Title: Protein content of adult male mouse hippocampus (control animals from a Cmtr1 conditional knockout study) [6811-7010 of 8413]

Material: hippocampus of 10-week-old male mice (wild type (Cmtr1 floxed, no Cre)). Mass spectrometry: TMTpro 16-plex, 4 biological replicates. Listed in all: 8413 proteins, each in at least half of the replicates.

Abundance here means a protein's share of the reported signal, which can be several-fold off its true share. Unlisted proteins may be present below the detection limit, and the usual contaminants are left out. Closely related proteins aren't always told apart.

{"rank": 6811, "gene": "Ppp3r2", "description": "Calcineurin subunit B type 2", "amount (ppm)": 6.9}
{"rank": 6812, "gene": "Gatad2a", "description": "Transcriptional repressor p66 alpha", "amount (ppm)": 6.9}
{"rank": 6813, "gene": "Matn2", "description": "Matrilin-2", "amount (ppm)": 6.9}
{"rank": 6814, "gene": "Golga7", "description": "Golgin subfamily A member 7", "amount (ppm)": 6.9}
{"rank": 6815, "gene": "Serpinb6b", "description": "Serine (or cysteine) peptidase inhibitor, clade B, member 6b", "amount (ppm)": 6.9}
{"rank": 6816, "gene": "Smc5", "description": "Structural maintenance of chromosomes protein 5", "amount (ppm)": 6.9}
{"rank": 6817, "gene": "Nudt14", "description": "Uridine diphosphate glucose pyrophosphatase NUDT14", "amount (ppm)": 6.9}
{"rank": 6818, "gene": "Vamp3", "description": "Vesicle-associated membrane protein 3", "amount (ppm)": 6.9}
{"rank": 6819, "gene": "Ovca2", "description": "Esterase OVCA2", "amount (ppm)": 6.9}
{"rank": 6820, "gene": "Tango6", "description": "Transport and Golgi organization protein 6 homolog", "amount (ppm)": 6.9}
{"rank": 6821, "gene": "Atp23", "description": "Mitochondrial inner membrane protease ATP23", "amount (ppm)": 6.8}
{"rank": 6822, "gene": "Kctd14", "description": "Potassium channel tetramerisation domain-containing 14", "amount (ppm)": 6.8}
{"rank": 6823, "gene": "Gramd1a", "description": "Protein Aster-A", "amount (ppm)": 6.8}
{"rank": 6824, "gene": "Cx3cl1", "description": "Fractalkine", "amount (ppm)": 6.8}
{"rank": 6825, "gene": "Rabac1", "description": "Prenylated Rab acceptor protein 1", "amount (ppm)": 6.8}
{"rank": 6826, "gene": "Chadl", "description": "Chondroadherin-like protein", "amount (ppm)": 6.8}
{"rank": 6827, "gene": "Grcc10", "description": "Protein C10", "amount (ppm)": 6.8}
{"rank": 6828, "gene": "Aptx", "description": "Aprataxin", "amount (ppm)": 6.8}
{"rank": 6829, "gene": "Sesn1", "description": "Sestrin-1", "amount (ppm)": 6.8}
{"rank": 6830, "gene": "Rasd2", "description": "GTP-binding protein Rhes", "amount (ppm)": 6.8}
{"rank": 6831, "gene": "Prpf39", "description": "Pre-mRNA-processing factor 39", "amount (ppm)": 6.8}
{"rank": 6832, "gene": "Zfc3h1", "description": "Zinc finger, C3H1-type-containing", "amount (ppm)": 6.8}
{"rank": 6833, "gene": "Mboat2", "description": "Membrane-bound glycerophospholipid O-acyltransferase 2", "amount (ppm)": 6.8}
{"rank": 6834, "gene": "Lama1", "description": "Laminin subunit alpha-1", "amount (ppm)": 6.8}
{"rank": 6835, "gene": "Clptm1l", "description": "Lipid scramblase CLPTM1L", "amount (ppm)": 6.8}
{"rank": 6836, "gene": "Pom121", "description": "Nuclear envelope pore membrane protein POM 121", "amount (ppm)": 6.8}
{"rank": 6837, "gene": "Slc6a15", "description": "Sodium-dependent neutral amino acid transporter B(0)AT2", "amount (ppm)": 6.8}
{"rank": 6838, "gene": "Cwc22", "description": "Pre-mRNA-splicing factor CWC22 homolog", "amount (ppm)": 6.8}
{"rank": 6839, "gene": "Tti1", "description": "TELO2-interacting protein 1 homolog", "amount (ppm)": 6.8}
{"rank": 6840, "gene": "Znf318", "description": "Zinc finger protein 318", "amount (ppm)": 6.7}
{"rank": 6841, "gene": "Rnf170", "description": "E3 ubiquitin-protein ligase RNF170", "amount (ppm)": 6.7}
{"rank": 6842, "gene": "Rc3h1", "description": "RING-type E3 ubiquitin transferase", "amount (ppm)": 6.7}
{"rank": 6843, "gene": "Fam131a", "description": "Protein FAM131A", "amount (ppm)": 6.7}
{"rank": 6844, "gene": "Pum3", "description": "Pumilio homolog 3", "amount (ppm)": 6.7}
{"rank": 6845, "gene": "Fgfr2", "description": "Receptor protein-tyrosine kinase", "amount (ppm)": 6.7}
{"rank": 6846, "gene": "Spata5", "description": "Vesicle-fusing ATPase", "amount (ppm)": 6.7}
{"rank": 6847, "gene": "Hltf", "description": "Helicase-like transcription factor", "amount (ppm)": 6.7}
{"rank": 6848, "gene": "Tmem198", "description": "Transmembrane protein 198", "amount (ppm)": 6.7}
{"rank": 6849, "gene": "Unkl", "description": "Putative E3 ubiquitin-protein ligase UNKL", "amount (ppm)": 6.7}
{"rank": 6850, "gene": "Rex1bd", "description": "Required for excision 1-B domain-containing protein", "amount (ppm)": 6.7}
{"rank": 6851, "gene": "Cirbp", "description": "Cold-inducible RNA-binding protein", "amount (ppm)": 6.7}
{"rank": 6852, "gene": "Sipa1", "description": "Signal-induced proliferation-associated protein 1", "amount (ppm)": 6.7}
{"rank": 6853, "gene": "Zfp385b", "description": "Zinc finger protein 385B", "amount (ppm)": 6.7}
{"rank": 6854, "gene": "Ogfod2", "description": "2-oxoglutarate and iron-dependent oxygenase domain-containing protein 2", "amount (ppm)": 6.7}
{"rank": 6855, "gene": "Rraga", "description": "Ras-related GTP-binding protein A", "amount (ppm)": 6.7}
{"rank": 6856, "gene": "Gjc2", "description": "Gap junction gamma-2 protein", "amount (ppm)": 6.7}
{"rank": 6857, "gene": "Cavin3", "description": "Caveolae-associated protein 3", "amount (ppm)": 6.7}
{"rank": 6858, "gene": "Gemin2", "description": "Gem-associated protein 2", "amount (ppm)": 6.7}
{"rank": 6859, "gene": "Rtf2", "description": "Replication termination factor 2", "amount (ppm)": 6.7}
{"rank": 6860, "gene": "Med6", "description": "Mediator of RNA polymerase II transcription subunit 6", "amount (ppm)": 6.7}
{"rank": 6861, "gene": "Q8VE95", "description": "UPF0598 protein C8orf82 homolog", "amount (ppm)": 6.7}
{"rank": 6862, "gene": "Cabp1", "description": "Calcium-binding protein 1", "amount (ppm)": 6.7}
{"rank": 6863, "gene": "Vma22", "description": "Vacuolar ATPase assembly protein VMA22", "amount (ppm)": 6.7}
{"rank": 6864, "gene": "Igtp", "description": "Immunity-related GTPase family M protein 3", "amount (ppm)": 6.6}
{"rank": 6865, "gene": "2700049A03Rik", "description": "RIKEN cDNA 2700049A03 gene", "amount (ppm)": 6.6}
{"rank": 6866, "gene": "Smim8", "description": "Small integral membrane protein 8", "amount (ppm)": 6.6}
{"rank": 6867, "gene": "Spry3", "description": "Protein sprouty homolog 3", "amount (ppm)": 6.6}
{"rank": 6868, "gene": "Tlcd4", "description": "TLC domain-containing protein 4", "amount (ppm)": 6.6}
{"rank": 6869, "gene": "Pde9a", "description": "High affinity cGMP-specific 3',5'-cyclic phosphodiesterase 9A", "amount (ppm)": 6.6}
{"rank": 6870, "gene": "Prkg2", "description": "cGMP-dependent protein kinase", "amount (ppm)": 6.6}
{"rank": 6871, "gene": "Tmem259", "description": "Membralin", "amount (ppm)": 6.6}
{"rank": 6872, "gene": "Atn1", "description": "Atrophin-1", "amount (ppm)": 6.6}
{"rank": 6873, "gene": "Rnasek", "description": "Ribonuclease kappa", "amount (ppm)": 6.6}
{"rank": 6874, "gene": "Trim12c", "description": "Tripartite motif-containing 12C", "amount (ppm)": 6.6}
{"rank": 6875, "gene": "Ube2b", "description": "Ubiquitin-conjugating enzyme E2 B", "amount (ppm)": 6.6}
{"rank": 6876, "gene": "Npy1r", "description": "Neuropeptide Y receptor type 1", "amount (ppm)": 6.6}
{"rank": 6877, "gene": "Mrps6", "description": "Small ribosomal subunit protein bS6m", "amount (ppm)": 6.6}
{"rank": 6878, "gene": "Spats2", "description": "Spermatogenesis-associated serine-rich protein 2", "amount (ppm)": 6.6}
{"rank": 6879, "gene": "Syt9", "description": "Synaptotagmin-9", "amount (ppm)": 6.6}
{"rank": 6880, "gene": "Ift70b", "description": "Intraflagellar transport protein 70B", "amount (ppm)": 6.6}
{"rank": 6881, "gene": "Btbd2", "description": "BTB (POZ) domain-containing 2", "amount (ppm)": 6.6}
{"rank": 6882, "gene": "Bin2", "description": "Bridging integrator 2", "amount (ppm)": 6.6}
{"rank": 6883, "gene": "Sh3d19", "description": "SH3 domain-containing protein 19", "amount (ppm)": 6.6}
{"rank": 6884, "gene": "Exosc2", "description": "Exosome complex component RRP4", "amount (ppm)": 6.6}
{"rank": 6885, "gene": "Arl2bp", "description": "ADP-ribosylation factor-like protein 2-binding protein", "amount (ppm)": 6.6}
{"rank": 6886, "gene": "Qtrt2", "description": "Queuine tRNA-ribosyltransferase accessory subunit 2", "amount (ppm)": 6.6}
{"rank": 6887, "gene": "Trim44", "description": "Tripartite motif-containing 44", "amount (ppm)": 6.5}
{"rank": 6888, "gene": "Arr3", "description": "Arrestin-C", "amount (ppm)": 6.5}
{"rank": 6889, "gene": "AW551984", "description": "Expressed sequence AW551984", "amount (ppm)": 6.5}
{"rank": 6890, "gene": "Mef2a", "description": "Myocyte-specific enhancer factor 2A", "amount (ppm)": 6.5}
{"rank": 6891, "gene": "Churc1", "description": "Protein Churchill", "amount (ppm)": 6.5}
{"rank": 6892, "gene": "Gnptab", "description": "N-acetylglucosamine-1-phosphotransferase subunits alpha/beta", "amount (ppm)": 6.5}
{"rank": 6893, "gene": "Slc66a2", "description": "Solute carrier family 66 member 2", "amount (ppm)": 6.5}
{"rank": 6894, "gene": "Slc17a8", "description": "Vesicular glutamate transporter 3", "amount (ppm)": 6.5}
{"rank": 6895, "gene": "Dnaaf10", "description": "Dynein axonemal assembly factor 10", "amount (ppm)": 6.5}
{"rank": 6896, "gene": "Crybg3", "description": "Beta/gamma crystallin domain-containing protein 3", "amount (ppm)": 6.5}
{"rank": 6897, "gene": "Pqbp1", "description": "Polyglutamine-binding protein 1", "amount (ppm)": 6.5}
{"rank": 6898, "gene": "Plaat3", "description": "Phospholipase A and acyltransferase 3", "amount (ppm)": 6.5}
{"rank": 6899, "gene": "Hrh1", "description": "Histamine H1 receptor", "amount (ppm)": 6.5}
{"rank": 6900, "gene": "Gm56451", "description": "Predicted gene, 56451", "amount (ppm)": 6.5}
{"rank": 6901, "gene": "Foxn2", "description": "Forkhead box N2", "amount (ppm)": 6.5}
{"rank": 6902, "gene": "Hdac8", "description": "Histone deacetylase 8", "amount (ppm)": 6.5}
{"rank": 6903, "gene": "Fstl5", "description": "Follistatin-related protein 5", "amount (ppm)": 6.5}
{"rank": 6904, "gene": "Tmem192", "description": "Transmembrane protein 192", "amount (ppm)": 6.5}
{"rank": 6905, "gene": "Neu1", "description": "Sialidase-1", "amount (ppm)": 6.4}
{"rank": 6906, "gene": "Fkbp7", "description": "Peptidyl-prolyl cis-trans isomerase FKBP7", "amount (ppm)": 6.4}
{"rank": 6907, "gene": "Tmem161a", "description": "Transmembrane protein 161A", "amount (ppm)": 6.4}
{"rank": 6908, "gene": "Polrmt", "description": "DNA-directed RNA polymerase, mitochondrial", "amount (ppm)": 6.4}
{"rank": 6909, "gene": "Cdh15", "description": "Cadherin-15", "amount (ppm)": 6.4}
{"rank": 6910, "gene": "Ctnnal1", "description": "Alpha-catulin", "amount (ppm)": 6.4}
{"rank": 6911, "gene": "L3hypdh", "description": "Trans-L-3-hydroxyproline dehydratase", "amount (ppm)": 6.4}
{"rank": 6912, "gene": "Mtatp6", "description": "ATP synthase F(0) complex subunit a", "amount (ppm)": 6.4}
{"rank": 6913, "gene": "Erich5", "description": "Glutamate-rich protein 5", "amount (ppm)": 6.4}
{"rank": 6914, "gene": "Stx3", "description": "Syntaxin-3", "amount (ppm)": 6.4}
{"rank": 6915, "gene": "Pde8a", "description": "High affinity cAMP-specific and IBMX-insensitive 3',5'-cyclic phosphodiesterase 8A", "amount (ppm)": 6.4}
{"rank": 6916, "gene": "Sdf2", "description": "Stromal cell-derived factor 2", "amount (ppm)": 6.4}
{"rank": 6917, "gene": "Tmem87b", "description": "Transmembrane protein 87B", "amount (ppm)": 6.4}
{"rank": 6918, "gene": "Nell1", "description": "Protein kinase C-binding protein NELL1", "amount (ppm)": 6.4}
{"rank": 6919, "gene": "Selenow", "description": "Selenoprotein W", "amount (ppm)": 6.4}
{"rank": 6920, "gene": "Abca9", "description": "ATP-binding cassette sub-family A member 9", "amount (ppm)": 6.4}
{"rank": 6921, "gene": "Gpn2", "description": "GPN-loop GTPase 2", "amount (ppm)": 6.4}
{"rank": 6922, "gene": "Med23", "description": "Mediator of RNA polymerase II transcription subunit 23", "amount (ppm)": 6.4}
{"rank": 6923, "gene": "Lrrc14", "description": "Leucine-rich repeat-containing protein 14", "amount (ppm)": 6.4}
{"rank": 6924, "gene": "Tmem67", "description": "Meckelin", "amount (ppm)": 6.4}
{"rank": 6925, "gene": "Plpp6", "description": "Polyisoprenoid diphosphate/phosphate phosphohydrolase PLPP6", "amount (ppm)": 6.4}
{"rank": 6926, "gene": "Derpc", "description": "Decreased expression in renal and prostate cancer protein", "amount (ppm)": 6.3}
{"rank": 6927, "gene": "Adamtsl3", "description": "ADAMTS-like 3", "amount (ppm)": 6.3}
{"rank": 6928, "gene": "Nacc2", "description": "Nucleus accumbens-associated protein 2", "amount (ppm)": 6.3}
{"rank": 6929, "gene": "Morc3", "description": "MORC family CW-type zinc finger protein 3", "amount (ppm)": 6.3}
{"rank": 6930, "gene": "Commd1", "description": "COMM domain-containing protein 1", "amount (ppm)": 6.3}
{"rank": 6931, "gene": "Lsg1", "description": "Large subunit GTPase 1 homolog", "amount (ppm)": 6.3}
{"rank": 6932, "gene": "Flrt2", "description": "Leucine-rich repeat transmembrane protein FLRT2", "amount (ppm)": 6.3}
{"rank": 6933, "gene": "Carhsp1", "description": "Calcium-regulated heat stable protein 1", "amount (ppm)": 6.3}
{"rank": 6934, "gene": "Mrpl27", "description": "Large ribosomal subunit protein bL27m", "amount (ppm)": 6.3}
{"rank": 6935, "gene": "Smtn", "description": "Smoothelin", "amount (ppm)": 6.3}
{"rank": 6936, "gene": "Cfap69", "description": "Cilia- and flagella-associated protein 69", "amount (ppm)": 6.3}
{"rank": 6937, "gene": "Mindy4", "description": "Probable ubiquitin carboxyl-terminal hydrolase MINDY-4", "amount (ppm)": 6.3}
{"rank": 6938, "gene": "Ap5z1", "description": "AP-5 complex subunit zeta-1", "amount (ppm)": 6.3}
{"rank": 6939, "gene": "Eral1", "description": "GTPase Era, mitochondrial", "amount (ppm)": 6.3}
{"rank": 6940, "gene": "Lyar", "description": "Cell growth-regulating nucleolar protein", "amount (ppm)": 6.2}
{"rank": 6941, "gene": "Plekha2", "description": "Pleckstrin homology domain-containing family A member 2", "amount (ppm)": 6.2}
{"rank": 6942, "gene": "Tmem62", "description": "Transmembrane protein 62", "amount (ppm)": 6.2}
{"rank": 6943, "gene": "Npr1", "description": "Atrial natriuretic peptide receptor 1", "amount (ppm)": 6.2}
{"rank": 6944, "gene": "Snap23", "description": "Synaptosomal-associated protein 23", "amount (ppm)": 6.2}
{"rank": 6945, "gene": "Tef", "description": "Thyrotroph embryonic factor", "amount (ppm)": 6.2}
{"rank": 6946, "gene": "Trpc3", "description": "Short transient receptor potential channel 3", "amount (ppm)": 6.2}
{"rank": 6947, "gene": "Tpgs2", "description": "Tubulin polyglutamylase complex subunit 2", "amount (ppm)": 6.2}
{"rank": 6948, "gene": "Cdh6", "description": "Cadherin-6", "amount (ppm)": 6.2}
{"rank": 6949, "gene": "Necap2", "description": "Adaptin ear-binding coat-associated protein 2", "amount (ppm)": 6.2}
{"rank": 6950, "gene": "Ppm1k", "description": "Protein phosphatase Mn(2+)-dependent 1K", "amount (ppm)": 6.2}
{"rank": 6951, "gene": "Polr3b", "description": "DNA-directed RNA polymerase III subunit RPC2", "amount (ppm)": 6.2}
{"rank": 6952, "gene": "Bcl7a", "description": "B-cell CLL/lymphoma 7 protein family member A", "amount (ppm)": 6.2}
{"rank": 6953, "gene": "Cdc34", "description": "Ubiquitin-conjugating enzyme E2 R1", "amount (ppm)": 6.2}
{"rank": 6954, "gene": "Usp53", "description": "Ubiquitin carboxyl-terminal hydrolase 53", "amount (ppm)": 6.2}
{"rank": 6955, "gene": "Map3k20", "description": "Mitogen-activated protein kinase kinase kinase 20", "amount (ppm)": 6.1}
{"rank": 6956, "gene": "Tmem47", "description": "Transmembrane protein 47", "amount (ppm)": 6.1}
{"rank": 6957, "gene": "Eno3", "description": "Beta-enolase", "amount (ppm)": 6.1}
{"rank": 6958, "gene": "Ssh3", "description": "Protein phosphatase Slingshot homolog 3", "amount (ppm)": 6.1}
{"rank": 6959, "gene": "Med24", "description": "Mediator complex subunit 24", "amount (ppm)": 6.1}
{"rank": 6960, "gene": "Fez2", "description": "Fasciculation and elongation protein zeta-2", "amount (ppm)": 6.1}
{"rank": 6961, "gene": "Atg13", "description": "Autophagy-related protein 13", "amount (ppm)": 6.1}
{"rank": 6962, "gene": "Limd1", "description": "LIM domain-containing protein 1", "amount (ppm)": 6.1}
{"rank": 6963, "gene": "Znf687", "description": "Zinc finger protein 687", "amount (ppm)": 6.1}
{"rank": 6964, "gene": "Cant1", "description": "Soluble calcium-activated nucleotidase 1", "amount (ppm)": 6.1}
{"rank": 6965, "gene": "Frg1", "description": "Protein FRG1", "amount (ppm)": 6.1}
{"rank": 6966, "gene": "Mcm3ap", "description": "Germinal-center associated nuclear protein", "amount (ppm)": 6.1}
{"rank": 6967, "gene": "Morf4l1", "description": "Mortality factor 4-like protein 1", "amount (ppm)": 6.1}
{"rank": 6968, "gene": "Clip4", "description": "CAP-Gly domain-containing linker protein 4", "amount (ppm)": 6.1}
{"rank": 6969, "gene": "Pggt1b", "description": "Geranylgeranyl transferase type-1 subunit beta", "amount (ppm)": 6.1}
{"rank": 6970, "gene": "Stk17b", "description": "Serine/threonine-protein kinase 17B", "amount (ppm)": 6.1}
{"rank": 6971, "gene": "Ankrd52", "description": "Serine/threonine-protein phosphatase 6 regulatory ankyrin repeat subunit C", "amount (ppm)": 6.1}
{"rank": 6972, "gene": "Dnaaf9", "description": "Dynein axonemal assembly factor 9", "amount (ppm)": 6.1}
{"rank": 6973, "gene": "Mdk", "description": "Midkine", "amount (ppm)": 6}
{"rank": 6974, "gene": "Map2k3", "description": "Dual specificity mitogen-activated protein kinase kinase 3", "amount (ppm)": 6}
{"rank": 6975, "gene": "Scn7a", "description": "Sodium channel protein type 7 subunit alpha", "amount (ppm)": 6}
{"rank": 6976, "gene": "Def8", "description": "Differentially expressed in FDCP 8", "amount (ppm)": 6}
{"rank": 6977, "gene": "Borcs8", "description": "BLOC-1-related complex subunit 8", "amount (ppm)": 6}
{"rank": 6978, "gene": "Exosc4", "description": "Exosome complex component RRP41", "amount (ppm)": 6}
{"rank": 6979, "gene": "Ints9", "description": "Integrator complex subunit 9", "amount (ppm)": 6}
{"rank": 6980, "gene": "Pcdh8", "description": "Protocadherin-8", "amount (ppm)": 6}
{"rank": 6981, "gene": "Qtrt1", "description": "Queuine tRNA-ribosyltransferase catalytic subunit 1", "amount (ppm)": 6}
{"rank": 6982, "gene": "Ap5m1", "description": "AP-5 complex subunit mu-1", "amount (ppm)": 6}
{"rank": 6983, "gene": "Esrra", "description": "Steroid hormone receptor ERR1", "amount (ppm)": 6}
{"rank": 6984, "gene": "Serhl", "description": "Serine hydrolase-like protein", "amount (ppm)": 6}
{"rank": 6985, "gene": "Emg1", "description": "Ribosomal RNA small subunit methyltransferase NEP1", "amount (ppm)": 6}
{"rank": 6986, "gene": "Rybp", "description": "RING1 and YY1-binding protein", "amount (ppm)": 6}
{"rank": 6987, "gene": "Ccdc28a", "description": "Coiled-coil domain-containing 28A", "amount (ppm)": 6}
{"rank": 6988, "gene": "Chdh", "description": "Choline dehydrogenase, mitochondrial", "amount (ppm)": 6}
{"rank": 6989, "gene": "Slc25a33", "description": "Solute carrier family 25 member 33", "amount (ppm)": 6}
{"rank": 6990, "gene": "Zfand1", "description": "AN1-type zinc finger protein 1", "amount (ppm)": 6}
{"rank": 6991, "gene": "Hmox1", "description": "Heme oxygenase 1", "amount (ppm)": 6}
{"rank": 6992, "gene": "Slc25a36", "description": "Solute carrier family 25 member 36", "amount (ppm)": 6}
{"rank": 6993, "gene": "Ttc33", "description": "Tetratricopeptide repeat protein 33", "amount (ppm)": 6}
{"rank": 6994, "gene": "Camk2n2", "description": "Calcium/calmodulin-dependent protein kinase II inhibitor 2", "amount (ppm)": 6}
{"rank": 6995, "gene": "Usp45", "description": "Ubiquitin carboxyl-terminal hydrolase 45", "amount (ppm)": 6}
{"rank": 6996, "gene": "Unc119b", "description": "Protein unc-119 homolog B", "amount (ppm)": 6}
{"rank": 6997, "gene": "Bola1", "description": "BolA-like protein 1", "amount (ppm)": 6}
{"rank": 6998, "gene": "Tmem200c", "description": "Transmembrane protein 200C", "amount (ppm)": 5.9}
{"rank": 6999, "gene": "Ldhd", "description": "Probable D-lactate dehydrogenase, mitochondrial", "amount (ppm)": 5.9}
{"rank": 7000, "gene": "Nxph1", "description": "Neurexophilin-1", "amount (ppm)": 5.9}
{"rank": 7001, "gene": "Fam135b", "description": "Protein FAM135B", "amount (ppm)": 5.9}
{"rank": 7002, "gene": "Irgc1", "description": "Immunity-related GTPase family, cinema 1", "amount (ppm)": 5.9}
{"rank": 7003, "gene": "Pgghg", "description": "Protein-glucosylgalactosylhydroxylysine glucosidase", "amount (ppm)": 5.9}
{"rank": 7004, "gene": "Rbms1", "description": "RNA-binding motif, single-stranded-interacting protein 1", "amount (ppm)": 5.9}
{"rank": 7005, "gene": "Ralgapa2", "description": "Ral GTPase-activating protein subunit alpha-2", "amount (ppm)": 5.9}
{"rank": 7006, "gene": "Creg2", "description": "Protein CREG2", "amount (ppm)": 5.9}
{"rank": 7007, "gene": "Grin2c", "description": "Glutamate receptor ionotropic, NMDA 2C", "amount (ppm)": 5.9}
{"rank": 7008, "gene": "Arntl", "description": "Aryl hydrocarbon receptor nuclear translocator-like protein 1", "amount (ppm)": 5.9}
{"rank": 7009, "gene": "Phf1", "description": "PHD finger protein 1", "amount (ppm)": 5.9}
{"rank": 7010, "gene": "Mvb12a", "description": "Multivesicular body subunit 12A", "amount (ppm)": 5.9}